== Felis catus Tyrosine-protein phosphatase non-receptor type (PTPN6) ==

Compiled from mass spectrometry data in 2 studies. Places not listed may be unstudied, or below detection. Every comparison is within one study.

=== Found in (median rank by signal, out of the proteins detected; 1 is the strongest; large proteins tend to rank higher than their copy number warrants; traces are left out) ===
- renal cortex | no. 1300 of 2600 (1 study)
- blood serum | no. 1100 of 1600 (1 study)
- renal medulla | no. 1500 of 2400 (1 study)